# Equus caballus RPL13A, Large ribosomal subunit protein uL13 [A0A9L0SLN1]

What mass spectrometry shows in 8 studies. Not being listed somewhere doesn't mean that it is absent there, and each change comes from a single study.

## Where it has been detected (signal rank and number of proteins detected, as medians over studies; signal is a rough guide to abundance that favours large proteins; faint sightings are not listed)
- articular cartilage	#130 of 3000 (1 study)
- endometrium	#230 of 2000 (1 study)
- deep digital flexor tendon	#800 of 3900 (1 study)
- right ventricle	#940 of 4600 (1 study)
- right atrium	#960 of 4800 (1 study)
- left ventricle	#950 of 4500 (1 study)
- yolk sac fluid	#390 of 660 (1 study)
- dental pulp	#480 of 880 (1 study)
- myofibroblasts	#1200 of 3200 (1 study)
- superficial digital flexor tendon	#1600 of 4600 (1 study)
- left atrium	#1500 of 3800 (2 studies, 900 to 2100)
- common digital extensor tendon	#2100 of 3800 (1 study)